# Protein content of human HFF-1 foreskin fibroblasts 6 hours after monkeypox virus infection [1-252 of 3033]

Human HFF-1 foreskin fibroblasts were infected with a clinical isolate of monkeypox virus, an orthopoxvirus related to vaccinia, at a multiplicity of infection of 3. Cells were harvested 6 hours later as whole-cell lysates and analysed by label-free shotgun proteomics. Poxviruses replicate in the cytoplasm and progressively shut down host protein synthesis during infection.

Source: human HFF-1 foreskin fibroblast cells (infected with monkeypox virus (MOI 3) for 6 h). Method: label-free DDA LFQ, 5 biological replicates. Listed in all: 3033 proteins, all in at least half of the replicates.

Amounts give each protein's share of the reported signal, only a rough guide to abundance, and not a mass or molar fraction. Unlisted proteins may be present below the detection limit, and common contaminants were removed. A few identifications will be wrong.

1. ACTB Actin, cytoplasmic 1 | 5.4%
2. VIM Vimentin | 4.3%
3. GAPDH Glyceraldehyde-3-phosphate dehydrogenase | 2%
4. ANXA2/ANXA2P2 Annexin A2 | 1.9%
5. EEF1A1/EEF1A1P5 Elongation factor 1-alpha 1 | 1.5%
6. TUBA1B Tubulin alpha-1B chain | 1.4%
7. PKM Pyruvate kinase PKM | 1.4%
8. FLNA Filamin-A | 1.2%
9. LGALS1 Galectin-1 | 1.2%
10. MYH9 Myosin-9 | 1.1%
11. H2BC21/H2BC3/H2BC17/… Histone H2B type 2-E | 1%
12. TUBB4B Tubulin beta-4B chain | 1%
13. H2AC14/H2AC12/H2AJ/… Histone H2A type 1-J | 0.97%
14. S100A6 Protein S100-A6 | 0.91%
15. LMNA Prelamin-A/C | 0.9%
16. ANXA5 Annexin A5 | 0.87%
17. ENO1 Alpha-enolase | 0.84%
18. H4C1 Histone H4 | 0.82%
19. ANXA1 Annexin A1 | 0.8%
20. LDHA L-lactate dehydrogenase A chain | 0.78%
21. PFN1 Profilin-1 | 0.78%
22. HSPA8 Heat shock cognate 71 kDa protein | 0.77%
23. CALR Calreticulin | 0.77%
24. CFL1 Cofilin-1 | 0.77%
25. ACTA2/ACTG2 Actin, aortic smooth muscle | 0.68%
26. ALDOA Fructose-bisphosphate aldolase A | 0.63%
27. ACTN4 Alpha-actinin-4 | 0.58%
28. YWHAZ 14-3-3 protein zeta/delta | 0.56%
29. TAGLN Transgelin | 0.55%
30. TPI1 Triosephosphate isomerase | 0.55%
31. HSP90AB1 Heat shock protein HSP 90-beta | 0.53%
32. PRDX1 Peroxiredoxin-1 | 0.52%
33. PRDX6 Peroxiredoxin-6 | 0.51%
34. EEF2 Elongation factor 2 | 0.5%
35. P4HB Protein disulfide-isomerase | 0.48%
36. CSRP1 Cysteine and glycine-rich protein 1 | 0.47%
37. HSPA5 Endoplasmic reticulum chaperone BiP | 0.45%
38. HNRNPA1 Heterogeneous nuclear ribonucleoprotein A1 | 0.44%
39. ACTN1 Alpha-actinin-1 | 0.43%
40. TUBB Tubulin beta chain | 0.42%
41. FLNC Filamin-C | 0.41%
42. CALD1 Caldesmon | 0.41%
43. HSP90B1 Endoplasmin | 0.4%
44. HSPB1 Heat shock protein beta-1 | 0.4%
45. ANXA6 Annexin A6 | 0.37%
46. NME2 Nucleoside diphosphate kinase B | 0.36%
47. S100A11 Protein S100-A11 | 0.36%
48. MSN Moesin | 0.35%
49. MYL6 Myosin light polypeptide 6 | 0.35%
50. NPM1 Nucleophosmin | 0.34%
51. PDIA3 Protein disulfide-isomerase A3 | 0.34%
52. SERPINH1 Serpin H1 | 0.34%
53. TPM3 Tropomyosin alpha-3 chain | 0.33%
54. TXN Thioredoxin | 0.32%
55. HNRNPA2B1 Heterogeneous nuclear ribonucleoproteins A2/B1 | 0.32%
56. CKAP4 Cytoskeleton-associated protein 4 | 0.32%
57. PPIA Peptidyl-prolyl cis-trans isomerase A | 0.3%
58. HSP90AA1 Heat shock protein HSP 90-alpha | 0.3%
59. CAP1 Adenylyl cyclase-associated protein 1 | 0.29%
60. TRIM4 E3 ubiquitin-protein ligase TRIM4 | 0.27%
61. AHNAK Neuroblast differentiation-associated protein AHNAK | 0.27%
62. TAGLN2 Transgelin-2 | 0.27%
63. PGK1 Phosphoglycerate kinase 1 | 0.26%
64. H2BC14/H2BC15/H2BC9/… Histone H2B type 1-M | 0.25%
65. GANAB Neutral alpha-glucosidase AB | 0.24%
66. CALU Calumenin | 0.24%
67. EIF5A/EIF5AL1 Eukaryotic translation initiation factor 5A-1 | 0.24%
68. RPS27A Ubiquitin-ribosomal protein eS31 fusion protein | 0.23%
69. TKT Transketolase | 0.23%
70. VCL Vinculin | 0.23%
71. ANPEP Aminopeptidase N | 0.23%
72. TPM4 Tropomyosin alpha-4 chain | 0.22%
73. CTSB Cathepsin B | 0.21%
74. PGAM1 Phosphoglycerate mutase 1 | 0.21%
75. CALM3/CALM2/CALM1 Calmodulin-3 | 0.21%
76. CLTC Clathrin heavy chain 1 | 0.21%
77. TGM2 Protein-glutamine gamma-glutamyltransferase 2 | 0.2%
78. PPIB Peptidyl-prolyl cis-trans isomerase B | 0.2%
79. CLIC1 Chloride intracellular channel protein 1 | 0.2%
80. TLN1 Talin-1 | 0.2%
81. GSTO1 Glutathione S-transferase omega-1 | 0.19%
82. VCP Transitional endoplasmic reticulum ATPase | 0.19%
83. RPS5 Small ribosomal subunit protein uS7 | 0.19%
84. FN1 Fibronectin | 0.19%
85. H3C1/H3-4/H3-5 Histone H3.1 | 0.19%
86. SOD1 Superoxide dismutase [Cu-Zn] | 0.18%
87. AKR1B1 Aldo-keto reductase family 1 member B1 | 0.18%
88. TPM1 Tropomyosin alpha-1 chain | 0.18%
89. EEF1G Elongation factor 1-gamma | 0.18%
90. RPL7 Large ribosomal subunit protein uL30 | 0.18%
91. HNRNPK Heterogeneous nuclear ribonucleoprotein K | 0.17%
92. RPS4X Small ribosomal subunit protein eS4, X isoform | 0.17%
93. UCHL1 Ubiquitin carboxyl-terminal hydrolase isozyme L1 | 0.17%
94. YWHAE 14-3-3 protein epsilon | 0.17%
95. CAV1 Caveolin-1 | 0.17%
96. RPLP2 Large ribosomal subunit protein P2 | 0.16%
97. RPS14 Small ribosomal subunit protein uS11 | 0.16%
98. RPS18 Small ribosomal subunit protein uS13 | 0.16%
99. MYL6B Myosin light chain 6B | 0.16%
100. RPLP0 Large ribosomal subunit protein uL10 | 0.16%
101. DSTN Destrin | 0.16%
102. FHL1 Four and a half LIM domains protein 1 | 0.16%
103. ATP5F1B ATP synthase F(1) complex subunit beta, mitochondrial | 0.15%
104. GSN Gelsolin | 0.15%
105. PDIA6 Protein disulfide-isomerase A6 | 0.15%
106. RPSA Small ribosomal subunit protein uS2 | 0.15%
107. LDHB L-lactate dehydrogenase B chain | 0.15%
108. RPL6 Large ribosomal subunit protein eL6 | 0.15%
109. CLIC4 Chloride intracellular channel protein 4 | 0.14%
110. COL6A3 Collagen alpha-3(VI) chain | 0.14%
111. RPS7 Small ribosomal subunit protein eS7 | 0.14%
112. THY1 Thy-1 membrane glycoprotein | 0.14%
113. SOD2 Superoxide dismutase [Mn], mitochondrial | 0.14%
114. MYL9 Myosin regulatory light polypeptide 9 | 0.14%
115. RPL3 Large ribosomal subunit protein uL3 | 0.14%
116. HNRNPU Heterogeneous nuclear ribonucleoprotein U | 0.13%
117. ARF1 ADP-ribosylation factor 1 | 0.13%
118. PLEC Plectin | 0.13%
119. RPS3A Small ribosomal subunit protein eS1 | 0.13%
120. RACK1 Small ribosomal subunit protein RACK1 | 0.13%
121. RPS20 Small ribosomal subunit protein uS10 | 0.13%
122. IQGAP1 Ras GTPase-activating-like protein IQGAP1 | 0.13%
123. CANX Calnexin | 0.13%
124. LASP1 LIM and SH3 domain protein 1 | 0.13%
125. TUBB6 Tubulin beta-6 chain | 0.13%
126. CAVIN1 Caveolae-associated protein 1 | 0.13%
127. SET Protein SET | 0.12%
128. RPL31 Large ribosomal subunit protein eL31 | 0.12%
129. RPS13 Small ribosomal subunit protein uS15 | 0.12%
130. EIF4A1 Eukaryotic initiation factor 4A-I | 0.12%
131. YWHAQ 14-3-3 protein theta | 0.12%
132. G6PD Glucose-6-phosphate 1-dehydrogenase | 0.12%
133. ZYX Zyxin | 0.12%
134. YBX1 Y-box-binding protein 1 | 0.12%
135. PTBP1 Polypyrimidine tract-binding protein 1 | 0.12%
136. HNRNPD Heterogeneous nuclear ribonucleoprotein D0 | 0.12%
137. RPS9 Small ribosomal subunit protein uS4 | 0.12%
138. ITGB1 Integrin beta-1 | 0.12%
139. ARHGDIA Rho GDP-dissociation inhibitor 1 | 0.12%
140. TUBB2A Tubulin beta-2A chain | 0.12%
141. NCL Nucleolin | 0.12%
142. SLC25A6 ADP/ATP translocase 3 | 0.12%
143. RTN4 Reticulon-4 | 0.12%
144. HMGB1/HMGB1P1 High mobility group protein B1 | 0.11%
145. ATP5F1A ATP synthase F(1) complex subunit alpha, mitochondrial | 0.11%
146. WDR1 WD repeat-containing protein 1 | 0.11%
147. RPL4 Large ribosomal subunit protein uL4 | 0.11%
148. CD44 CD44 antigen | 0.11%
149. HSPA1A/HSPA1B Heat shock 70 kDa protein 1A | 0.11%
150. GPI Glucose-6-phosphate isomerase | 0.11%
151. RCN1 Reticulocalbin-1 | 0.11%
152. RNH1 Ribonuclease inhibitor | 0.1%
153. RPS8 Small ribosomal subunit protein eS8 | 0.1%
154. CD59 CD59 glycoprotein | 0.1%
155. GDI2 Rab GDP dissociation inhibitor beta | 0.1%
156. COL6A1 Collagen alpha-1(VI) chain | 0.1%
157. HSPD1 60 kDa heat shock protein, mitochondrial | 0.1%
158. ALDH1A1 Aldehyde dehydrogenase 1A1 | 0.1%
159. S100A4 Protein S100-A4 | 0.1%
160. HINT1 Adenosine 5'-monophosphoramidase HINT1 | 0.1%
161. TXNDC5 Thioredoxin domain-containing protein 5 | 0.1%
162. PCBP1 Poly(rC)-binding protein 1 | 0.099%
163. RPL8 Large ribosomal subunit protein uL2 | 0.099%
164. ACTR3 Actin-related protein 3 | 0.099%
165. COL1A1 Collagen alpha-1(I) chain | 0.097%
166. TALDO1 Transaldolase | 0.097%
167. RCN3 Reticulocalbin-3 | 0.097%
168. EEF1D Elongation factor 1-delta | 0.097%
169. RPS2 Small ribosomal subunit protein uS5 | 0.096%
170. HNRNPA3 Heterogeneous nuclear ribonucleoprotein A3 | 0.095%
171. RRBP1 Ribosome-binding protein 1 | 0.095%
172. RPL10 Large ribosomal subunit protein uL16 | 0.094%
173. TPT1 Translationally-controlled tumor protein | 0.093%
174. CSTB Cystatin-B | 0.093%
175. UBA1 Ubiquitin-like modifier-activating enzyme 1 | 0.091%
176. RPN2 Dolichyl-diphosphooligosaccharide--protein glycosyltransferase subunit 2 | 0.091%
177. DPYSL2 Dihydropyrimidinase-related protein 2 | 0.091%
178. RAN GTP-binding nuclear protein Ran | 0.091%
179. PRKCSH Glucosidase 2 subunit beta | 0.091%
180. SEPTIN2 Septin-2 | 0.09%
181. PABPC1 Polyadenylate-binding protein 1 | 0.09%
182. PDIA4 Protein disulfide-isomerase A4 | 0.089%
183. RPL5 Large ribosomal subunit protein uL18 | 0.088%
184. LRRC59 Leucine-rich repeat-containing protein 59 | 0.088%
185. FSCN1 Fascin | 0.087%
186. PEBP1 Phosphatidylethanolamine-binding protein 1 | 0.086%
187. CCT6A T-complex protein 1 subunit zeta | 0.086%
188. RPL7A Large ribosomal subunit protein eL8 | 0.085%
189. PLIN3 Perilipin-3 | 0.085%
190. CD63 CD63 antigen | 0.085%
191. COL6A2 Collagen alpha-2(VI) chain | 0.084%
192. FKBP10 Peptidyl-prolyl cis-trans isomerase FKBP10 | 0.082%
193. NQO1 NAD(P)H dehydrogenase [quinone] 1 | 0.082%
194. RPL15 Large ribosomal subunit protein eL15 | 0.082%
195. TCP1 T-complex protein 1 subunit alpha | 0.082%
196. MDH2 Malate dehydrogenase, mitochondrial | 0.081%
197. RPS10 Small ribosomal subunit protein eS10 | 0.081%
198. PLS3 Plastin-3 | 0.081%
199. FASN Fatty acid synthase | 0.081%
200. SH3BGRL3 SH3 domain-binding glutamic acid-rich-like protein 3 | 0.081%
201. PPP2R1A Serine/threonine-protein phosphatase 2A 65 kDa regulatory subunit A alpha isoform | 0.08%
202. RPL23A Large ribosomal subunit protein uL23 | 0.08%
203. SFPQ Splicing factor, proline- and glutamine-rich | 0.079%
204. FKBP1A Peptidyl-prolyl cis-trans isomerase FKBP1A | 0.079%
205. HLA-A HLA class I histocompatibility antigen, A alpha chain | 0.079%
206. PTGES3 Prostaglandin E synthase 3 | 0.079%
207. PPP1CA Serine/threonine-protein phosphatase PP1-alpha catalytic subunit | 0.077%
208. LAMP1 Lysosome-associated membrane glycoprotein 1 | 0.076%
209. RPL19 Large ribosomal subunit protein eL19 | 0.075%
210. RPL12 Large ribosomal subunit protein uL11 | 0.074%
211. ASPH Aspartyl/asparaginyl beta-hydroxylase | 0.074%
212. ACTR2 Actin-related protein 2 | 0.074%
213. CNN2 Calponin-2 | 0.074%
214. HNRNPA0 Heterogeneous nuclear ribonucleoprotein A0 | 0.073%
215. DDX3X ATP-dependent RNA helicase DDX3X | 0.073%
216. CCT2 T-complex protein 1 subunit beta | 0.073%
217. CAPN2 Calpain-2 catalytic subunit | 0.073%
218. ATP5F1D ATP synthase F(1) complex subunit delta, mitochondrial | 0.073%
219. RPL27 Large ribosomal subunit protein eL27 | 0.073%
220. CORO1C Coronin-1C | 0.073%
221. GSTP1 Glutathione S-transferase P | 0.073%
222. DYNLL2 Dynein light chain 2, cytoplasmic | 0.072%
223. RPS12 Small ribosomal subunit protein eS12 | 0.072%
224. CCT3 T-complex protein 1 subunit gamma | 0.071%
225. ARF4 ADP-ribosylation factor 4 | 0.071%
226. STAM Signal transducing adapter molecule 1 | 0.07%
227. MVP Major vault protein | 0.07%
228. XRCC6 X-ray repair cross-complementing protein 6 | 0.07%
229. RPS3 Small ribosomal subunit protein uS3 | 0.07%
230. RPL10A Large ribosomal subunit protein uL1 | 0.069%
231. KPNB1 Importin subunit beta-1 | 0.069%
232. RAB1A Ras-related protein Rab-1A | 0.069%
233. RPN1 Dolichyl-diphosphooligosaccharide--protein glycosyltransferase subunit 1 | 0.068%
234. RPL26 Large ribosomal subunit protein uL24 | 0.068%
235. PDLIM7 PDZ and LIM domain protein 7 | 0.067%
236. MYOF Myoferlin | 0.067%
237. PRDX2 Peroxiredoxin-2 | 0.067%
238. ACLY ATP-citrate synthase | 0.067%
239. YWHAB 14-3-3 protein beta/alpha | 0.067%
240. RPL22 Large ribosomal subunit protein eL22 | 0.066%
241. MAP4 Microtubule-associated protein 4 | 0.066%
242. PRDX3 Thioredoxin-dependent peroxide reductase, mitochondrial | 0.066%
243. RBMX RNA-binding motif protein, X chromosome | 0.066%
244. DYNC1H1 Cytoplasmic dynein 1 heavy chain 1 | 0.065%
245. RPS19 Small ribosomal subunit protein eS19 | 0.065%
246. UGDH UDP-glucose 6-dehydrogenase | 0.065%
247. HSPA9 Stress-70 protein, mitochondrial | 0.065%
248. THBS1 Thrombospondin-1 | 0.065%
249. TPM2 Tropomyosin beta chain | 0.065%
250. EHD2 EH domain-containing protein 2 | 0.065%
251. RAB7A Ras-related protein Rab-7a | 0.065%
252. SFN 14-3-3 protein sigma | 0.064%

At this early time point the most abundant proteins are much the same as in uninfected fibroblasts: actin, vimentin, annexin A2, GAPDH and other cytoskeletal, glycolytic and chaperone proteins.